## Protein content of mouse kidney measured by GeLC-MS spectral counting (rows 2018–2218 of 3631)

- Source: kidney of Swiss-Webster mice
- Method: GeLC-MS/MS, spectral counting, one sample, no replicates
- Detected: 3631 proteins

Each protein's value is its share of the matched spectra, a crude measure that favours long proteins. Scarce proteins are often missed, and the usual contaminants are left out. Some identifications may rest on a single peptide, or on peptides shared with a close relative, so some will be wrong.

gene	protein	amount (ppm)
Mrpl10	Large ribosomal subunit protein uL10m	95
Ift172	Intraflagellar transport protein 172 homolog	95
Mrpl40	Large ribosomal subunit protein mL40	95
Nudt12	NAD-capped RNA hydrolase NUDT12	95
Afmid	Kynurenine formamidase	95
Pgm3	Phosphoacetylglucosamine mutase	95
Prodh2	Hydroxyproline dehydrogenase	95
Slc9a3r2	Na(+)/H(+) exchange regulatory cofactor NHE-RF2	95
Car14	Carbonic anhydrase 14	95
Trappc3	Trafficking protein particle complex subunit 3	95
Ppp2r1b	Serine/threonine-protein phosphatase 2A 65 kDa regulatory subunit A beta isoform	95
Cul2	Cullin-2	95
Sugt1	Protein SGT1 homolog	95
LOC632269	similar to UDP glycosyltransferase 1 family polypeptide A13	95
Mrps7	Small ribosomal subunit protein uS7m	95
Clcnkb	Chloride channel protein ClC-Kb	95
Commd1	COMM domain-containing protein 1	95
Scarb2	Lysosome membrane protein 2	95
Glrx5	Glutaredoxin-related protein 5, mitochondrial	95
Cisd3	CDGSH iron-sulfur domain-containing protein 3, mitochondrial	95
Myo7a	Unconventional myosin-VIIa	95
1810035L17Rik	SRA stem-loop-interacting RNA-binding protein, mitochondrial	95
Eif3k	Eukaryotic translation initiation factor 3 subunit K	95
Gca	Grancalcin	95
Napg	Gamma-soluble NSF attachment protein	95
Pik3r4	Phosphoinositide 3-kinase regulatory subunit 4	95
Rraga	Ras-related GTP-binding protein A	95
Cyp2d26	Cytochrome P450 2D26	95
Scamp3	Secretory carrier-associated membrane protein 3	95
Sdc4	Syndecan-4	95
LOC100044900	SUMO-conjugating enzyme UBC9	95
Zadh2	Zinc-binding alcohol dehydrogenase domain-containing protein 2	95
Rab24	Ras-related protein Rab-24	95
Lman1	Protein ERGIC-53	95
Gcnt1	Beta-1,3-galactosyl-O-glycosyl-glycoprotein beta-1,6-N-acetylglucosaminyltransferase	95
Ccdc58	Coiled-coil domain-containing protein 58	95
Ssb	Lupus La protein homolog	95
Acsl5	Long-chain-fatty-acid--CoA ligase 5	95
Pak2	Serine/threonine-protein kinase PAK 2	95
Mcam	Cell surface glycoprotein MUC18	86
Nes	Nestin	86
Hddc3	Guanosine-3',5'-bis(diphosphate) 3'-pyrophosphohydrolase MESH1	86
Abcb6	ATP-binding cassette sub-family B member 6	86
Aspscr1	Tether containing UBX domain for GLUT4	86
Vps53	Vacuolar protein sorting-associated protein 53 homolog	86
LOC100047806	Peptidyl-prolyl cis-trans isomerase-like 1	86
Scyl2	SCY1-like protein 2	86
Gm5805	similar to 40S ribosomal protein S14 isoform 1	86
Mfn2	Mitofusin-2	86
Car5b	Carbonic anhydrase 5B, mitochondrial	86
Grb2	Growth factor receptor-bound protein 2	86
5730410E15Rik	Syntabulin	86
Mpv17l	Mpv17-like protein	86
Vps16	Vacuolar protein sorting-associated protein 16 homolog	86
AW549877	UPF0600 protein C5orf51 homolog	86
Mrps35	Small ribosomal subunit protein mS35	86
Surf1	Surfeit locus protein 1	86
Ap2m1	AP-2 complex subunit mu	86
Arhgap24	Rho GTPase-activating protein 24	86
Mrpl49	Large ribosomal subunit protein mL49	86
Rdh14	Retinol dehydrogenase 14	86
Ddx5	Probable ATP-dependent RNA helicase DDX5	86
Rangap1	Ran GTPase-activating protein 1	86
Ptgs1	Prostaglandin G/H synthase 1	86
Icam1	Intercellular adhesion molecule 1	86
Snrpb	Small nuclear ribonucleoprotein-associated protein B	86
Adprh	ADP-ribosylhydrolase ARH1	86
Serping1	Plasma protease C1 inhibitor	86
Mpp6	MAGUK p55 subfamily member 6	86
Dap3	Small ribosomal subunit protein mS29	86
Pnpo	Pyridoxine-5'-phosphate oxidase	86
Scrib	Protein scribble homolog	86
Sdf2l1	Stromal cell-derived factor 2-like protein 1	86
Srm	Spermidine synthase	86
Dtymk	Thymidylate kinase	86
Atp2b4	Plasma membrane calcium-transporting ATPase 4	86
Ascc3	Activating signal cointegrator 1 complex subunit 3	86
Rab12	Ras-related protein Rab-12	86
Stx8	Syntaxin-8	86
Xpot	Exportin-T	86
Smc4	Structural maintenance of chromosomes protein 4	86
Psme3	Proteasome activator complex subunit 3	86
Serbp1	SERPINE1 mRNA-binding protein 1	86
Adam10	Disintegrin and metalloproteinase domain-containing protein 10	86
Gm10077	similar to ribosomal protein L36a	86
Nrp1	Neuropilin-1	86
Neu1	Sialidase-1	86
IPI00654263	Putative uncharacterized protein	86
Als2	Alsin	86
Plbd2	Putative phospholipase B-like 2	86
Acsl4	Long-chain-fatty-acid--CoA ligase 4	86
Mif	Macrophage migration inhibitory factor	86
Supt5h	Transcription elongation factor SPT5	86
Dhrs7b	Dehydrogenase/reductase SDR family member 7B	86
Hspa1a	Heat shock 70 kDa protein 1A	86
Mcee	Methylmalonyl-CoA epimerase, mitochondrial	86
Tmem126a	Transmembrane protein 126A	86
Rab22a	Ras-related protein Rab-22A	86
Peci	Putative uncharacterized protein	86
Eif1	Eukaryotic translation initiation factor 1	86
Tmem176a	Transmembrane protein 176A	86
Tubb2c	Tubulin beta-2C chain	86
Rps21	Small ribosomal subunit protein eS21	86
Uchl5	Ubiquitin carboxyl-terminal hydrolase isozyme L5	86
Hpcal1	Hippocalcin-like protein 1	86
Tmlhe	Trimethyllysine dioxygenase, mitochondrial	86
Tars2	Threonine--tRNA ligase, mitochondrial	86
Epb4.1l5	Band 4.1-like protein 5	86
Ap3m1	AP-3 complex subunit mu-1	86
2010309E21Rik	Protein FAM136A	86
Dctn3	Dynactin subunit 3	86
Fdps	Farnesyl pyrophosphate synthase	86
Mttp	Microsomal triglyceride transfer protein large subunit	86
Myadm	Myeloid-associated differentiation marker	86
Klk1b5	Kallikrein 1-related peptidase b5	86
Wdr42a	WD repeat-containing protein 42A	86
Efr3a	Protein EFR3 homolog A	86
Rbm8a	RNA-binding protein 8A	86
Srrt	Serrate RNA effector molecule homolog	86
Atox1	Copper transport protein ATOX1	86
Slc5a11	Sodium/myo-inositol cotransporter 2	86
Krt8	Keratin, type II cytoskeletal 8	86
Cpsf1	Cleavage and polyadenylation specificity factor subunit 1	86
Gm11223	similar to Pr22 isoform 1	86
Arfip1	Arfaptin-1	86
Pin1	Peptidyl-prolyl cis-trans isomerase NIMA-interacting 1	86
Psmd8	26S proteasome non-ATPase regulatory subunit 8	86
Cstb	Cystatin-B	86
Egfr	Epidermal growth factor receptor	86
Arpc5l	Actin-related protein 2/3 complex subunit 5-like protein	86
Mrpl4	Large ribosomal subunit protein uL4m	86
Iqgap3	IQ motif containing GTPase activating protein 3	86
Xpo4	Exportin-4	86
Tbcb	Tubulin-folding cofactor B	86
Pcyt2	Ethanolamine-phosphate cytidylyltransferase	86
Mertk	Tyrosine-protein kinase Mer	86
G3bp2	Ras GTPase-activating protein-binding protein 2	86
D2hgdh	D-2-hydroxyglutarate dehydrogenase, mitochondrial	86
Eif1a	Eukaryotic translation initiation factor 1A	86
Scyl1	N-terminal kinase-like protein	86
Atp6v1f	V-type proton ATPase subunit F	86
Ppp2r2a	Serine/threonine-protein phosphatase 2A 55 kDa regulatory subunit B alpha isoform	86
Aqr	RNA helicase aquarius	86
Dcun1d1	DCN1-like protein 1	86
Ubqln1	Ubiquilin-1	86
Clta	Clathrin light chain A	86
Cops7a	COP9 signalosome complex subunit 7a	86
Mrps22	Small ribosomal subunit protein mS22	86
Cbr2	Carbonyl reductase [NADPH] 2	86
Abcc3	ATP-binding cassette sub-family C member 3	86
4930402E16Rik	Pyruvate dehydrogenase phosphatase regulatory subunit, mitochondrial	86
Eps15l1	Epidermal growth factor receptor substrate 15-like 1	86
Atxn10	Ataxin-10	86
Hacl1	2-hydroxyacyl-CoA lyase 1	86
Mov10	Putative helicase MOV-10	86
Carhsp1	Calcium-regulated heat stable protein 1	86
Acnat2	Acyl-coenzyme A amino acid N-acyltransferase 2	86
Mapk14	Mitogen-activated protein kinase 14	86
Exoc3	Exocyst complex component 3	86
Rad23b	UV excision repair protein RAD23 homolog B	86
Ergic1	Endoplasmic reticulum-Golgi intermediate compartment protein 1	86
Dpysl3	Dihydropyrimidinase-related protein 3	86
Snx9	Sorting nexin-9	86
Nlrx1	NLR family member X1	86
Nup210	Nuclear pore membrane glycoprotein 210	86
D17Wsu104e	UPF0556 protein C19orf10 homolog	86
Cuta	Protein CutA	86
Cisd2	CDGSH iron-sulfur domain-containing protein 2	86
Ppp1cb	Serine/threonine-protein phosphatase PP1-beta catalytic subunit	86
Nans	N-acetylneuraminate-9-phosphate synthase	86
Pgpep1	Pyroglutamyl-peptidase 1	86
Cops2	COP9 signalosome complex subunit 2	86
Plod3	Multifunctional procollagen lysine hydroxylase and glycosyltransferase LH3	86
Hmgb3	High mobility group protein B3	86
Ikbkap	Elongator complex protein 1	86
Myo5b	Unconventional myosin-Vb	86
Txnrd2	Thioredoxin reductase 2, mitochondrial	86
Mrps11	Small ribosomal subunit protein uS11m	86
Galk2	N-acetylgalactosamine kinase	86
Arl2	ADP-ribosylation factor-like protein 2	76
Ddx39	ATP-dependent RNA helicase DDX39	76
Gmds	GDP-mannose 4,6 dehydratase	76
LOC100047658	Eukaryotic translation initiation factor 5	76
Acot8	Acyl-coenzyme A thioesterase 8	76
Sub1	Activated RNA polymerase II transcriptional coactivator p15	76
Slc25a22	Mitochondrial glutamate carrier 1	76
Mrps2	Small ribosomal subunit protein uS2m	76
Gm6158	similar to hCG1782167	76
Gnal1	Guanine nucleotide-binding protein-like 1	76
Vps13b	Intermembrane lipid transfer protein VPS13B	76
Psph	Phosphoserine phosphatase	76
Cars	Cysteinyl-tRNA synthetase, cytoplasmic	76
Cpne1	Copine-1	76
Ncrna00117	UPF0566 protein	76
S100a11	Protein S100-A11	76
Tmem30a	Cell cycle control protein 50A	76
Mrpl21	Large ribosomal subunit protein bL21m	76
Hgs	Hepatocyte growth factor-regulated tyrosine kinase substrate	76
Skiv2l2	Superkiller viralicidic activity 2-like 2	76
Mrpl41	Large ribosomal subunit protein mL41	76
Hdac1	Histone deacetylase 1	76